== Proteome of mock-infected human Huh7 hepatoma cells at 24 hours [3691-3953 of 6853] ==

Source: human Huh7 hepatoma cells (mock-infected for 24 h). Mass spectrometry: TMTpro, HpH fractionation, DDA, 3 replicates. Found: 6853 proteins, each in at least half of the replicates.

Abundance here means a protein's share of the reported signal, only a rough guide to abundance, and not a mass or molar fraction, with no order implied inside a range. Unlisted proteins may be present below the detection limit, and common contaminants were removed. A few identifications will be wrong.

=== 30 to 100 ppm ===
{"gene": "AAMDC", "accession": "Q9H7C9", "protein": "Mth938 domain-containing protein"}
{"gene": "ABHD3", "accession": "Q8WU67", "protein": "Phospholipase ABHD3"}
{"gene": "ABRAXAS2", "accession": "Q15018", "protein": "BRISC complex subunit Abraxas 2"}
{"gene": "ACAP2", "accession": "Q15057", "protein": "Arf-GAP with coiled-coil, ANK repeat and PH domain-containing protein 2"}
{"gene": "ADH6", "accession": "P28332", "protein": "Alcohol dehydrogenase 6"}
{"gene": "AFF4", "accession": "Q9UHB7", "protein": "AF4/FMR2 family member 4"}
{"gene": "AGPAT5", "accession": "Q9NUQ2", "protein": "1-acyl-sn-glycerol-3-phosphate acyltransferase epsilon"}
{"gene": "AJUBA", "accession": "Q96IF1", "protein": "LIM domain-containing protein ajuba"}
{"gene": "ALG8", "accession": "Q9BVK2", "protein": "Dolichyl pyrophosphate Glc1Man9GlcNAc2 alpha-1,3-glucosyltransferase"}
{"gene": "AMFR", "accession": "Q9UKV5", "protein": "E3 ubiquitin-protein ligase AMFR"}
{"gene": "ANK2", "accession": "Q01484", "protein": "Ankyrin-2"}
{"gene": "APOO", "accession": "Q9BUR5", "protein": "MICOS complex subunit MIC26"}
{"gene": "ARGLU1", "accession": "Q9NWB6", "protein": "Arginine and glutamate-rich protein 1"}
{"gene": "ARHGAP29", "accession": "Q52LW3", "protein": "Rho GTPase-activating protein 29"}
{"gene": "ARHGEF7", "accession": "Q14155", "protein": "Rho guanine nucleotide exchange factor 7"}
{"gene": "ARID4B", "accession": "Q4LE39", "protein": "AT-rich interactive domain-containing protein 4B"}
{"gene": "ARL3", "accession": "P36405", "protein": "ADP-ribosylation factor-like protein 3"}
{"gene": "ARMC10", "accession": "Q8N2F6", "protein": "Armadillo repeat-containing protein 10"}
{"gene": "ASAP2", "accession": "O43150", "protein": "Arf-GAP with SH3 domain, ANK repeat and PH domain-containing protein 2"}
{"gene": "ATF7IP", "accession": "Q6VMQ6", "protein": "Activating transcription factor 7-interacting protein 1"}
{"gene": "ATP11A", "accession": "P98196", "protein": "Phospholipid-transporting ATPase IH"}
{"gene": "ATP5MJ", "accession": "P56378", "protein": "ATP synthase F(0) complex subunit j, mitochondrial"}
{"gene": "ATP6V1G1", "accession": "O75348", "protein": "V-type proton ATPase subunit G 1"}
{"gene": "AVL9", "accession": "Q8NBF6", "protein": "Late secretory pathway protein AVL9 homolog"}
{"gene": "BET1", "accession": "O15155", "protein": "BET1 homolog"}
{"gene": "BRDT", "accession": "Q58F21", "protein": "Bromodomain testis-specific protein"}
{"gene": "BTN2A1", "accession": "Q7KYR7", "protein": "Butyrophilin subfamily 2 member A1"}
{"gene": "BUD13", "accession": "Q9BRD0", "protein": "BUD13 homolog"}
{"gene": "C19orf47", "accession": "Q8N9M1", "protein": "Uncharacterized protein C19orf47"}
{"gene": "CAMK2G", "accession": "Q13555", "protein": "Calcium/calmodulin-dependent protein kinase type II subunit gamma"}
{"gene": "CAMSAP2", "accession": "Q08AD1", "protein": "Calmodulin-regulated spectrin-associated protein 2"}
{"gene": "CAPN5", "accession": "O15484", "protein": "Calpain-5"}
{"gene": "CBX2", "accession": "Q14781", "protein": "Chromobox protein homolog 2"}
{"gene": "CCPG1", "accession": "Q9ULG6", "protein": "Cell cycle progression protein 1"}
{"gene": "CD151", "accession": "P48509", "protein": "CD151 antigen"}
{"gene": "CDK11B", "accession": "P21127", "protein": "Cyclin-dependent kinase 11B"}
{"gene": "CDKN2AIP", "accession": "Q9NXV6", "protein": "CDKN2A-interacting protein"}
{"gene": "CEP43", "accession": "O95684", "protein": "Centrosomal protein 43"}
{"gene": "CFDP1", "accession": "Q9UEE9", "protein": "Craniofacial development protein 1"}
{"gene": "CHCHD6", "accession": "Q9BRQ6", "protein": "MICOS complex subunit MIC25"}
{"gene": "CHD3", "accession": "Q12873", "protein": "Chromodomain-helicase-DNA-binding protein 3"}
{"gene": "CHMP2A", "accession": "O43633", "protein": "Charged multivesicular body protein 2a"}
{"gene": "CHMP5", "accession": "Q9NZZ3", "protein": "Charged multivesicular body protein 5"}
{"gene": "CHST14", "accession": "Q8NCH0", "protein": "Carbohydrate sulfotransferase 14"}
{"gene": "CIAO1", "accession": "O76071", "protein": "Probable cytosolic iron-sulfur protein assembly protein CIAO1"}
{"gene": "CKS1B", "accession": "P61024", "protein": "Cyclin-dependent kinases regulatory subunit 1"}
{"gene": "COA1", "accession": "Q9GZY4", "protein": "Cytochrome c oxidase assembly factor 1 homolog"}
{"gene": "COL5A2", "accession": "P05997", "protein": "Collagen alpha-2(V) chain"}
{"gene": "COMMD3", "accession": "Q9UBI1", "protein": "COMM domain-containing protein 3"}
{"gene": "CORO7", "accession": "P57737", "protein": "Coronin-7"}
{"gene": "COX20", "accession": "Q5RI15", "protein": "Cytochrome c oxidase assembly protein COX20, mitochondrial"}
{"gene": "COX7A2L", "accession": "O14548", "protein": "Cytochrome c oxidase subunit 7A2-like, mitochondrial"}
{"gene": "CRK", "accession": "P46108", "protein": "Adapter molecule crk"}
{"gene": "CSRP2", "accession": "Q16527", "protein": "Cysteine and glycine-rich protein 2"}
{"gene": "CTDP1", "accession": "Q9Y5B0", "protein": "RNA polymerase II subunit A C-terminal domain phosphatase"}
{"gene": "CTSS", "accession": "P25774", "protein": "Cathepsin S"}
{"gene": "CUX1", "accession": "P39880", "protein": "Homeobox protein cut-like 1"}
{"gene": "CYBC1", "accession": "Q9BQA9", "protein": "Cytochrome b-245 chaperone 1"}
{"gene": "DAPK3", "accession": "O43293", "protein": "Death-associated protein kinase 3"}
{"gene": "DAZAP1", "accession": "Q96EP5", "protein": "DAZ-associated protein 1"}
{"gene": "DCTPP1", "accession": "Q9H773", "protein": "dCTP pyrophosphatase 1"}
{"gene": "DDX31", "accession": "Q9H8H2", "protein": "ATP-dependent DNA helicase DDX31"}
{"gene": "DENR", "accession": "O43583", "protein": "Density-regulated protein"}
{"gene": "DHRS3", "accession": "O75911", "protein": "Short-chain dehydrogenase/reductase 3"}
{"gene": "DNASE2", "accession": "O00115", "protein": "Deoxyribonuclease-2-alpha"}
{"gene": "DUSP12", "accession": "Q9UNI6", "protein": "Dual specificity protein phosphatase 12"}
{"gene": "DYNLRB1", "accession": "Q9NP97", "protein": "Dynein light chain roadblock-type 1"}
{"gene": "ECT2", "accession": "Q9H8V3", "protein": "Protein ECT2"}
{"gene": "EEPD1", "accession": "Q7L9B9", "protein": "Endonuclease/exonuclease/phosphatase family domain-containing protein 1"}
{"gene": "EFR3A", "accession": "Q14156", "protein": "Protein EFR3 homolog A"}
{"gene": "ERCC3", "accession": "P19447", "protein": "General transcription and DNA repair factor IIH helicase/translocase subunit XPB"}
{"gene": "ERCC6L", "accession": "Q2NKX8", "protein": "DNA excision repair protein ERCC-6-like"}
{"gene": "ERI1", "accession": "Q8IV48", "protein": "3'-5' exoribonuclease 1"}
{"gene": "ESPN", "accession": "B1AK53", "protein": "Espin"}
{"gene": "EXD2", "accession": "Q9NVH0", "protein": "Exonuclease 3'-5' domain-containing protein 2"}
{"gene": "EXOC6", "accession": "Q8TAG9", "protein": "Exocyst complex component 6"}
{"gene": "EZH2", "accession": "Q15910", "protein": "Histone-lysine N-methyltransferase EZH2"}
{"gene": "FAHD1", "accession": "Q6P587", "protein": "Oxaloacetate tautomerase FAHD1, mitochondrial"}
{"gene": "FAM114A2", "accession": "Q9NRY5", "protein": "Protein FAM114A2"}
{"gene": "FAM83D", "accession": "Q9H4H8", "protein": "Protein FAM83D"}
{"gene": "FTH1", "accession": "P02794", "protein": "Ferritin heavy chain"}
{"gene": "FTSJ1", "accession": "Q9UET6", "protein": "tRNA (cytidine(32)/guanosine(34)-2'-O)-methyltransferase"}
{"gene": "GAS2", "accession": "O43903", "protein": "Growth arrest-specific protein 2"}
{"gene": "GBA2", "accession": "Q9HCG7", "protein": "Non-lysosomal glucosylceramidase"}
{"gene": "GET4", "accession": "Q7L5D6", "protein": "Golgi to ER traffic protein 4 homolog"}
{"gene": "GFUS", "accession": "Q13630", "protein": "GDP-L-fucose synthase"}
{"gene": "GLA", "accession": "P06280", "protein": "Alpha-galactosidase A"}
{"gene": "GLUL", "accession": "P15104", "protein": "Glutamine synthetase"}
{"gene": "GNAI3", "accession": "P08754", "protein": "Guanine nucleotide-binding protein G(i) subunit alpha-3"}
{"gene": "GNB2", "accession": "P62879", "protein": "Guanine nucleotide-binding protein G(I)/G(S)/G(T) subunit beta-2"}
{"gene": "GPCPD1", "accession": "Q9NPB8", "protein": "Glycerophosphocholine phosphodiesterase GPCPD1"}
{"gene": "GPD1L", "accession": "Q8N335", "protein": "Glycerol-3-phosphate dehydrogenase 1-like protein"}
{"gene": "GTF2E1", "accession": "P29083", "protein": "General transcription factor IIE subunit 1"}
{"gene": "GTF2H1", "accession": "P32780", "protein": "General transcription factor IIH subunit 1"}
{"gene": "HEATR5B", "accession": "Q9P2D3", "protein": "HEAT repeat-containing protein 5B"}
{"gene": "HNF4A", "accession": "P41235", "protein": "Hepatocyte nuclear factor 4-alpha"}
{"gene": "IBA57", "accession": "Q5T440", "protein": "Iron-sulfur cluster assembly factor IBA57, mitochondrial"}
{"gene": "IMPA2", "accession": "O14732", "protein": "Inositol monophosphatase 2"}
{"gene": "INSR", "accession": "P06213", "protein": "Insulin receptor"}
{"gene": "INTS14", "accession": "Q96SY0", "protein": "Integrator complex subunit 14"}
{"gene": "INTS8", "accession": "Q75QN2", "protein": "Integrator complex subunit 8"}
{"gene": "KANK1", "accession": "Q14678", "protein": "KN motif and ankyrin repeat domain-containing protein 1"}
{"gene": "KIF1B", "accession": "O60333", "protein": "Kinesin-like protein KIF1B"}
{"gene": "KIF20B", "accession": "Q96Q89", "protein": "Kinesin-like protein KIF20B"}
{"gene": "KRAS", "accession": "P01116", "protein": "GTPase KRas"}
{"gene": "LEO1", "accession": "Q8WVC0", "protein": "RNA polymerase-associated protein LEO1"}
{"gene": "LIMD1", "accession": "Q9UGP4", "protein": "LIM domain-containing protein 1"}
{"gene": "LMBRD1", "accession": "Q9NUN5", "protein": "Lysosomal cobalamin transport escort protein LMBD1"}
{"gene": "LRRFIP2", "accession": "Q9Y608", "protein": "Leucine-rich repeat flightless-interacting protein 2"}
{"gene": "M6PR", "accession": "P20645", "protein": "Cation-dependent mannose-6-phosphate receptor"}
{"gene": "MAN1A2", "accession": "O60476", "protein": "Mannosyl-oligosaccharide 1,2-alpha-mannosidase IB"}
{"gene": "MAP2K7", "accession": "O14733", "protein": "Dual specificity mitogen-activated protein kinase kinase 7"}
{"gene": "MCEE", "accession": "Q96PE7", "protein": "Methylmalonyl-CoA epimerase, mitochondrial"}
{"gene": "MED15", "accession": "Q96RN5", "protein": "Mediator of RNA polymerase II transcription subunit 15"}
{"gene": "MED27", "accession": "Q6P2C8", "protein": "Mediator of RNA polymerase II transcription subunit 27"}
{"gene": "METAP1D", "accession": "Q6UB28", "protein": "Methionine aminopeptidase 1D, mitochondrial"}
{"gene": "METTL16", "accession": "Q86W50", "protein": "RNA N(6)-adenosine-methyltransferase METTL16"}
{"gene": "MFF", "accession": "Q9GZY8", "protein": "Mitochondrial fission factor"}
{"gene": "MGRN1", "accession": "O60291", "protein": "E3 ubiquitin-protein ligase MGRN1"}
{"gene": "MGST3", "accession": "O14880", "protein": "Glutathione S-transferase 3, mitochondrial"}
{"gene": "MLYCD", "accession": "O95822", "protein": "Malonyl-CoA decarboxylase, mitochondrial"}
{"gene": "MMGT1", "accession": "Q8N4V1", "protein": "ER membrane protein complex subunit 5"}
{"gene": "MMP15", "accession": "P51511", "protein": "Matrix metalloproteinase-15"}
{"gene": "MPZL2", "accession": "O60487", "protein": "Myelin protein zero-like protein 2"}
{"gene": "MRPL14", "accession": "Q6P1L8", "protein": "Large ribosomal subunit protein uL14m"}
{"gene": "MRPL21", "accession": "Q7Z2W9", "protein": "Large ribosomal subunit protein bL21m"}
{"gene": "MRPS28", "accession": "Q9Y2Q9", "protein": "Small ribosomal subunit protein bS1m"}
{"gene": "MTIF3", "accession": "Q9H2K0", "protein": "Translation initiation factor IF-3, mitochondrial"}
{"gene": "MUL1", "accession": "Q969V5", "protein": "Mitochondrial ubiquitin ligase activator of NFKB 1"}
{"gene": "NAA35", "accession": "Q5VZE5", "protein": "N-alpha-acetyltransferase 35, NatC auxiliary subunit"}
{"gene": "NAGPA", "accession": "Q9UK23", "protein": "N-acetylglucosamine-1-phosphodiester alpha-N-acetylglucosaminidase"}
{"gene": "NAPRT", "accession": "Q6XQN6", "protein": "Nicotinate phosphoribosyltransferase"}
{"gene": "NDUFA11", "accession": "Q86Y39", "protein": "NADH dehydrogenase [ubiquinone] 1 alpha subcomplex subunit 11"}
{"gene": "NDUFAF3", "accession": "Q9BU61", "protein": "NADH dehydrogenase [ubiquinone] 1 alpha subcomplex assembly factor 3"}
{"gene": "NDUFB5", "accession": "O43674", "protein": "NADH dehydrogenase [ubiquinone] 1 beta subcomplex subunit 5, mitochondrial"}
{"gene": "NDUFB9", "accession": "Q9Y6M9", "protein": "NADH dehydrogenase [ubiquinone] 1 beta subcomplex subunit 9"}
{"gene": "NFIL3", "accession": "Q16649", "protein": "Nuclear factor interleukin-3-regulated protein"}
{"gene": "NFXL1", "accession": "Q6ZNB6", "protein": "NF-X1-type zinc finger protein NFXL1"}
{"gene": "NFYC", "accession": "Q13952", "protein": "Nuclear transcription factor Y subunit gamma"}
{"gene": "NHSL3", "accession": "Q9P206", "protein": "NHS-like protein 3"}
{"gene": "NKTR", "accession": "P30414", "protein": "NK-tumor recognition protein"}
{"gene": "NME4", "accession": "O00746", "protein": "Nucleoside diphosphate kinase, mitochondrial"}
{"gene": "NPM3", "accession": "O75607", "protein": "Nucleoplasmin-3"}
{"gene": "NR2F6", "accession": "P10588", "protein": "Nuclear receptor subfamily 2 group F member 6"}
{"gene": "NR3C1", "accession": "P04150", "protein": "Glucocorticoid receptor"}
{"gene": "NRBP1", "accession": "Q9UHY1", "protein": "Nuclear receptor-binding protein"}
{"gene": "NRP1", "accession": "O14786", "protein": "Neuropilin-1"}
{"gene": "NT5DC3", "accession": "Q86UY8", "protein": "5'-nucleotidase domain-containing protein 3"}
{"gene": "NTMT1", "accession": "Q9BV86", "protein": "N-terminal Xaa-Pro-Lys N-methyltransferase 1"}
{"gene": "NUDT15", "accession": "Q9NV35", "protein": "Nucleotide triphosphate diphosphatase NUDT15"}
{"gene": "NUDT16", "accession": "Q96DE0", "protein": "U8 snoRNA-decapping enzyme"}
{"gene": "NUP42", "accession": "O15504", "protein": "Nucleoporin NUP42"}
{"gene": "OSGEP", "accession": "Q9NPF4", "protein": "tRNA N6-adenosine threonylcarbamoyltransferase"}
{"gene": "OTUD7B", "accession": "Q6GQQ9", "protein": "OTU domain-containing protein 7B"}
{"gene": "OXSM", "accession": "Q9NWU1", "protein": "3-oxoacyl-[acyl-carrier-protein] synthase, mitochondrial"}
{"gene": "P3H3", "accession": "Q8IVL6", "protein": "Prolyl 3-hydroxylase 3"}
{"gene": "PACS1", "accession": "Q6VY07", "protein": "Phosphofurin acidic cluster sorting protein 1"}
{"gene": "PAFAH2", "accession": "Q99487", "protein": "Platelet-activating factor acetylhydrolase 2, cytoplasmic"}
{"gene": "PDE3B", "accession": "Q13370", "protein": "cGMP-inhibited 3',5'-cyclic phosphodiesterase 3B"}
{"gene": "PDE4DIP", "accession": "Q5VU43", "protein": "Myomegalin"}
{"gene": "PFDN4", "accession": "Q9NQP4", "protein": "Prefoldin subunit 4"}
{"gene": "PFN2", "accession": "P35080", "protein": "Profilin-2"}
{"gene": "PIP4K2C", "accession": "Q8TBX8", "protein": "Phosphatidylinositol 5-phosphate 4-kinase type-2 gamma"}
{"gene": "PLA2G7", "accession": "Q13093", "protein": "Platelet-activating factor acetylhydrolase"}
{"gene": "PML", "accession": "P29590", "protein": "Protein PML"}
{"gene": "POLG", "accession": "P54098", "protein": "DNA polymerase subunit gamma-1"}
{"gene": "POLR1D", "accession": "P0DPB6", "protein": "DNA-directed RNA polymerases I and III subunit RPAC2"}
{"gene": "POM121", "accession": "Q96HA1", "protein": "Nuclear envelope pore membrane protein POM 121"}
{"gene": "PPHLN1", "accession": "Q8NEY8", "protein": "Periphilin-1"}
{"gene": "PPP2CA", "accession": "P67775", "protein": "Serine/threonine-protein phosphatase 2A catalytic subunit alpha isoform"}
{"gene": "PPP2R5E", "accession": "Q16537", "protein": "Serine/threonine-protein phosphatase 2A 56 kDa regulatory subunit epsilon isoform"}
{"gene": "PPP4C", "accession": "P60510", "protein": "Serine/threonine-protein phosphatase 4 catalytic subunit"}
{"gene": "PPP4R2", "accession": "Q9NY27", "protein": "Serine/threonine-protein phosphatase 4 regulatory subunit 2"}
{"gene": "PPP4R3A", "accession": "Q6IN85", "protein": "Serine/threonine-protein phosphatase 4 regulatory subunit 3A"}
{"gene": "PRCP", "accession": "P42785", "protein": "Lysosomal Pro-X carboxypeptidase"}
{"gene": "PREPL", "accession": "Q4J6C6", "protein": "Prolyl endopeptidase-like"}
{"gene": "PRKRIP1", "accession": "Q9H875", "protein": "PRKR-interacting protein 1"}
{"gene": "PROM1", "accession": "O43490", "protein": "Prominin-1"}
{"gene": "PROSER2", "accession": "Q86WR7", "protein": "Proline and serine-rich protein 2"}
{"gene": "PRTFDC1", "accession": "Q9NRG1", "protein": "Phosphoribosyltransferase domain-containing protein 1"}
{"gene": "PUDP", "accession": "Q08623", "protein": "Pseudouridine-5'-phosphatase"}
{"gene": "PUS10", "accession": "Q3MIT2", "protein": "tRNA pseudouridine synthase Pus10"}
{"gene": "PXMP2", "accession": "Q9NR77", "protein": "Peroxisomal membrane protein 2"}
{"gene": "PXN", "accession": "P49023", "protein": "Paxillin"}
{"gene": "RAB3A", "accession": "P20336", "protein": "Ras-related protein Rab-3A"}
{"gene": "RABL6", "accession": "Q3YEC7", "protein": "Rab-like protein 6"}
{"gene": "RAD23A", "accession": "P54725", "protein": "UV excision repair protein RAD23 homolog A"}
{"gene": "RAP1A", "accession": "P62834", "protein": "Ras-related protein Rap-1A"}
{"gene": "RDH14", "accession": "Q9HBH5", "protein": "Retinol dehydrogenase 14"}
{"gene": "RFX1", "accession": "P22670", "protein": "MHC class II regulatory factor RFX1"}
{"gene": "RGN", "accession": "Q15493", "protein": "Regucalcin"}
{"gene": "RHOA", "accession": "P61586", "protein": "Transforming protein RhoA"}
{"gene": "RHOF", "accession": "Q9HBH0", "protein": "Rho-related GTP-binding protein RhoF"}
{"gene": "RPA3", "accession": "P35244", "protein": "Replication protein A 14 kDa subunit"}
{"gene": "RPF1", "accession": "Q9H9Y2", "protein": "Ribosome production factor 1"}
{"gene": "RPL36AL", "accession": "Q969Q0", "protein": "Ribosomal protein eL42-like"}
{"gene": "RPTOR", "accession": "Q8N122", "protein": "Regulatory-associated protein of mTOR"}
{"gene": "RPUSD3", "accession": "Q6P087", "protein": "Mitochondrial mRNA pseudouridine synthase RPUSD3"}
{"gene": "SAMHD1", "accession": "Q9Y3Z3", "protein": "Deoxynucleoside triphosphate triphosphohydrolase SAMHD1"}
{"gene": "SEMA4G", "accession": "Q9NTN9", "protein": "Semaphorin-4G"}
{"gene": "SEPHS2", "accession": "Q99611", "protein": "Selenide, water dikinase 2"}
{"gene": "SEPTIN8", "accession": "Q92599", "protein": "Septin-8"}
{"gene": "SH3GLB1", "accession": "Q9Y371", "protein": "Endophilin-B1"}
{"gene": "SHROOM2", "accession": "Q13796", "protein": "Protein Shroom2"}
{"gene": "SLC30A1", "accession": "Q9Y6M5", "protein": "Proton-coupled zinc antiporter SLC30A1"}
{"gene": "SLC6A11", "accession": "P48066", "protein": "Sodium- and chloride-dependent GABA transporter 3"}
{"gene": "SLC6A6", "accession": "P31641", "protein": "Sodium- and chloride-dependent taurine transporter"}
{"gene": "SMG1", "accession": "Q96Q15", "protein": "Serine/threonine-protein kinase SMG1"}
{"gene": "SNX33", "accession": "Q8WV41", "protein": "Sorting nexin-33"}
{"gene": "SNX7", "accession": "Q9UNH6", "protein": "Sorting nexin-7"}
{"gene": "SPAG7", "accession": "O75391", "protein": "Sperm-associated antigen 7"}
{"gene": "SPECC1", "accession": "Q5M775", "protein": "Cytospin-B"}
{"gene": "SRBD1", "accession": "Q8N5C6", "protein": "S1 RNA-binding domain-containing protein 1"}
{"gene": "STAM", "accession": "Q92783", "protein": "Signal transducing adapter molecule 1"}
{"gene": "STAM2", "accession": "O75886", "protein": "Signal transducing adapter molecule 2"}
{"gene": "STEAP1", "accession": "Q9UHE8", "protein": "STEAP1 protein"}
{"gene": "STX4", "accession": "Q12846", "protein": "Syntaxin-4"}
{"gene": "STX8", "accession": "Q9UNK0", "protein": "Syntaxin-8"}
{"gene": "SWAP70", "accession": "Q9UH65", "protein": "Switch-associated protein 70"}
{"gene": "SYNGR2", "accession": "O43760", "protein": "Synaptogyrin-2"}
{"gene": "TADA3", "accession": "O75528", "protein": "Transcriptional adapter 3"}
{"gene": "TAF7", "accession": "Q15545", "protein": "Transcription initiation factor TFIID subunit 7"}
{"gene": "TBC1D9B", "accession": "Q66K14", "protein": "TBC1 domain family member 9B"}
{"gene": "TCEAL4", "accession": "Q96EI5", "protein": "Transcription elongation factor A protein-like 4"}
{"gene": "TCF7L2", "accession": "Q9NQB0", "protein": "Transcription factor 7-like 2"}
{"gene": "THEM4", "accession": "Q5T1C6", "protein": "Acyl-coenzyme A thioesterase THEM4"}
{"gene": "TIMM13", "accession": "Q9Y5L4", "protein": "Mitochondrial import inner membrane translocase subunit Tim13"}
{"gene": "TIMM21", "accession": "Q9BVV7", "protein": "Mitochondrial import inner membrane translocase subunit Tim21"}
{"gene": "TIMM23B", "accession": "Q5SRD1", "protein": "Mitochondrial import inner membrane translocase subunit Tim23B"}
{"gene": "TMED1", "accession": "Q13445", "protein": "Transmembrane emp24 domain-containing protein 1"}
{"gene": "TMEM131", "accession": "Q92545", "protein": "Transmembrane protein 131"}
{"gene": "TMEM14C", "accession": "Q9P0S9", "protein": "Transmembrane protein 14C"}
{"gene": "TMEM237", "accession": "Q96Q45", "protein": "Transmembrane protein 237"}
{"gene": "TMEM41B", "accession": "Q5BJD5", "protein": "Transmembrane protein 41B"}
{"gene": "TOP3A", "accession": "Q13472", "protein": "DNA topoisomerase 3-alpha"}
{"gene": "TOR1A", "accession": "O14656", "protein": "Torsin-1A"}
{"gene": "TOX4", "accession": "O94842", "protein": "TOX high mobility group box family member 4"}
{"gene": "TPRN", "accession": "Q4KMQ1", "protein": "Taperin"}
{"gene": "TRABD", "accession": "Q9H4I3", "protein": "TraB domain-containing protein"}
{"gene": "TRAM2", "accession": "Q15035", "protein": "Translocating chain-associated membrane protein 2"}
{"gene": "TSPAN6", "accession": "O43657", "protein": "Tetraspanin-6"}
{"gene": "TTI1", "accession": "O43156", "protein": "TELO2-interacting protein 1 homolog"}
{"gene": "TTI2", "accession": "Q6NXR4", "protein": "TELO2-interacting protein 2"}
{"gene": "UBA3", "accession": "Q8TBC4", "protein": "NEDD8-activating enzyme E1 catalytic subunit"}
{"gene": "UBN1", "accession": "Q9NPG3", "protein": "Ubinuclein-1"}
{"gene": "UBQLN4", "accession": "Q9NRR5", "protein": "Ubiquilin-4"}
{"gene": "UBR1", "accession": "Q8IWV7", "protein": "E3 ubiquitin-protein ligase UBR1"}
{"gene": "USP11", "accession": "P51784", "protein": "Ubiquitin carboxyl-terminal hydrolase 11"}
{"gene": "USP13", "accession": "Q92995", "protein": "Ubiquitin carboxyl-terminal hydrolase 13"}
{"gene": "VKORC1L1", "accession": "Q8N0U8", "protein": "Vitamin K epoxide reductase complex subunit 1-like protein 1"}
{"gene": "VMA12", "accession": "Q8N511", "protein": "Vacuolar ATPase assembly protein VMA12"}
{"gene": "VPS50", "accession": "Q96JG6", "protein": "Syndetin"}
{"gene": "VRK2", "accession": "Q86Y07", "protein": "Serine/threonine-protein kinase VRK2"}
{"gene": "WDR6", "accession": "Q9NNW5", "protein": "tRNA (34-2'-O)-methyltransferase regulator WDR6"}
{"gene": "XXYLT1", "accession": "Q8NBI6", "protein": "Xyloside xylosyltransferase 1"}
{"gene": "XYLB", "accession": "O75191", "protein": "Xylulose kinase"}
{"gene": "YOD1", "accession": "Q5VVQ6", "protein": "Ubiquitin thioesterase OTU1"}
{"gene": "ZBTB10", "accession": "Q96DT7", "protein": "Zinc finger and BTB domain-containing protein 10"}
{"gene": "ZCCHC17", "accession": "Q9NP64", "protein": "Zinc finger CCHC domain-containing protein 17"}
{"gene": "ZCRB1", "accession": "Q8TBF4", "protein": "Zinc finger CCHC-type and RNA-binding motif-containing protein 1"}
{"gene": "ZNF277", "accession": "Q9NRM2", "protein": "Zinc finger protein 277"}
{"gene": "ZPR1", "accession": "O75312", "protein": "Zinc finger protein ZPR1"}
{"gene": "ZZEF1", "accession": "O43149", "protein": "Zinc finger ZZ-type and EF-hand domain-containing protein 1"}